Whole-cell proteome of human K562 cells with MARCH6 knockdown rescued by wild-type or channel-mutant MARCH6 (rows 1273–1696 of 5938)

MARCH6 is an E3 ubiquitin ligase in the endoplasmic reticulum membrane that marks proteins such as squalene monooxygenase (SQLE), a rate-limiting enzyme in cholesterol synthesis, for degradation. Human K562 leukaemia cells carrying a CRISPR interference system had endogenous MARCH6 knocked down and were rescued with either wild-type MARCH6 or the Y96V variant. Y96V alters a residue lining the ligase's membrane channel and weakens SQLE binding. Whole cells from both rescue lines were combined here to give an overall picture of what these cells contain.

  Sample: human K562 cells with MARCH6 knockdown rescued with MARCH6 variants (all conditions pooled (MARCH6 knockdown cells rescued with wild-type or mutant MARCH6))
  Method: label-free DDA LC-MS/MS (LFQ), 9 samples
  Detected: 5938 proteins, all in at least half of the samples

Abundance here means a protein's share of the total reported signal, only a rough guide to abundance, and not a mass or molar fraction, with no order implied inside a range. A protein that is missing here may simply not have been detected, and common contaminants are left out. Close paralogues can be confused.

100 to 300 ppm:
  ACACA
  ACADVL
  ACSL3
  ACTR1A
  ACY1
  ADAR
  ADRM1
  AGPAT1
  AK6
  AKR1A1
  AKR7A2
  ALDH18A1
  ALDOC
  ANTXR2
  AP1B1
  AP1G1
  APEH
  ARHGEF2
  ARPC3
  ARPC4
  ASF1A
  ATL3
  ATP6V1E1
  ATXN10
  BAIAP2L1
  BCAT2
  BMS1
  BOP1
  BROX
  BTK
  CA8
  CAB39
  CAPZA2
  CARM1
  CASP3
  CAST
  CCAR1
  CCDC124
  CCNB1
  CD2AP
  CDK6
  CEBPZ
  CELF1
  CEP290
  CHCHD2/CHCHD2P9
  CHST14
  CHTOP
  CLIC4
  CLINT1
  CLPP
  CLUH
  COA6
  COASY
  COG5
  COPE
  COPS2
  COPS3
  COPS4
  COPS5
  COPS7B
  COTL1
  CPNE1
  CPNE3
  CPPED1
  CREG1
  CRNKL1
  CSNK2A2
  CSTF3
  CT45A10/CT45A2/CT45A9/…
  CTBP1
  CTSC
  CTSD
  CUL1
  CUL5
  CYB5B
  DBI
  DCTN1
  DCTPP1
  DCXR
  DDX23
  DDX42
  DDX50
  DDX52
  DERL1
  DFFA
  DHCR7
  DHFR
  DHX29
  DIABLO
  DIMT1
  DLST
  DNAJB1
  DNAJC11
  DPH5
  DR1
  DRAP1
  DSTN
  DTYMK
  EFHD2
  EHD1
  ELAC2
  ENOPH1
  ENY2
  EPB41L2
  EPPK1
  ERP44
  EXOSC10
  EXOSC3
  EXOSC4
  EZH2
  FAM136A
  FAM50A
  FBH1
  FIP1L1
  FLNB
  FLOT2
  FTSJ3
  GABARAPL2
  GALNT2
  GCSH
  GEMIN5
  GET3
  GFM1
  GGCT
  GGH
  GID8
  GLRX5
  GLS
  GMFG
  GNB1
  GNL2
  GNL3
  GPT2
  GSS
  GTF2I
  H2BC1
  HBQ1
  HBS1L
  HCCS
  HCFC1
  HECTD1
  HMGCS1
  HMGN5
  HMMR
  HMOX2
  HRAS
  HSPA4L
  HSPBP1
  HTRA2
  IARS2
  IDE
  IDH1
  IDI1
  IFT25
  IMPDH1
  IQGAP2
  IREB2
  KDM1A
  KIF11
  KIF1B
  KIF20B
  KTN1
  LAMP1
  LSM1
  LTA4H
  LTV1
  LUC7L3
  LYRM7
  LZIC
  MACROD1
  MAD2L1
  MAK16
  MAP1LC3B/MAP1LC3B2/MAP1LC3A
  MAPRE2
  MCFD2
  MDC1
  MEMO1
  METAP2
  MOB1B
  MRPL1
  MRPL10
  MRPL28
  MRPL39
  MRPL4
  MRPL44
  MRPS17
  MRPS22
  MRPS6
  MRPS7
  MSH2
  MTDH
  MVD
  MYDGF
  NAF1
  NCAPD2
  NCAPG
  NDE1
  NDUFA5
  NDUFA8
  NDUFAF2
  NDUFS2
  NDUFS3
  NDUFS6
  NDUFV2
  NEDD8
  NFU1
  NHERF1
  NIFK
  NMD3
  NME7
  NNT
  NOB1
  NOC2L
  NOC4L
  NOL10
  NOL7
  NOL9
  NOP10
  NPLOC4
  NQO2
  NTMT1
  NUDCD2
  NUDT4
  NUF2
  NUP107
  NUP153
  NUP155
  NUP205
  NUP58
  NUP85
  NUP88
  NUP98
  OSBP
  OSBPL9
  OXSR1
  PAIP1
  PBK
  PCK2
  PCNP
  PCYT2
  PDCD11
  PDHA1
  PES1
  PFDN1
  PGLS
  PGM2
  PHF5A
  PHKA1
  PHPT1
  PITHD1
  PLAA
  PLRG1
  PLXNB2
  PNO1
  PNPT1
  POLR1G
  POLR2E
  POMP
  POR
  PPA2
  PPAN
  PPIE
  PPP1CB
  PPP1CC
  PPP2R1B
  PPP5C
  PPT1
  PRAME
  PRPF31
  PRPF6
  PRRC1
  PRRC2C
  PSMD10
  PSMD9
  PSMG2
  PTPA
  PTPN1
  PTRHD1
  PUM3
  PUS7
  PWP2
  QKI
  QRSL1
  R3HDM1
  RAB5A
  RAD51
  RANBP2
  RBL1
  RBM12
  RBM17
  RBM27
  RBM28
  RBM4
  RBX1
  RCOR1
  RDX
  RFC3
  RFC4
  RFC5
  RHAG
  RHEB
  RIDA
  RNF126
  ROMO1
  RPF2
  RPRD1B
  RRM2
  RRP15
  RRP1B
  RSL24D1
  SACM1L
  SACS
  SAFB
  SAMSN1
  SAR1B
  SCAF8
  SCO1
  SDHC
  SEC23B
  SEC24C
  SEC31A
  SEC61A1
  SEC61G
  SEC63
  SELENBP1
  SEPTIN9
  SF3A2
  SF3B5
  SH3BGRL
  SKIC8
  SLC25A22
  SMAP
  SMAP2
  SMC1A
  SNCG
  SNRNP35
  SNW1
  SNX1
  SNX3
  SNX6
  SON
  SPTA1
  SPTLC1
  SRP54
  SRP68
  SRPRA
  SRSF10
  SRSF4
  SRSF5
  STAG2
  STAU1
  STT3A
  STUB1
  STX5
  STX8
  SUCLG1
  SUCLG2
  SYAP1
  SYMPK
  SYNE1
  SYNGR2
  TACC3
  TBCE
  TBL1XR1
  TCERG1
  TFG
  THOC1
  THOC2
  THOC3
  THUMPD1
  TIMM10
  TIMM8B
  TMED9
  TMEM214
  TMUB1
  TOMM34
  TPD52L1
  TPMT
  TPP2
  TRAPPC3
  TRMT1
  TRMT10C
  TRMT2A
  TSEN15
  TSFM
  TSR1
  TTC1
  TTI1
  TUBG1/TUBG2
  U2SURP
  UBA5
  UBE2G2
  UBL4A
  UBL5
  UBTF
  UCHL3
  UFC1
  UFD1
  UGGT1
  UMPS
  UNC13D
  UQCR10
  UQCRB
  URB2
  URM1
  USO1
  USP7
  UTP15
  UTP18
  UTP3
  VAMP8
  VTA1
  WDR3
  WDR43
  WDR74
  WDR75
  XPO7
  YDJC
  ZC3H15
  ZC3HAV1
  ZNF706
  ZNRD2
  ZRANB2
  ZW10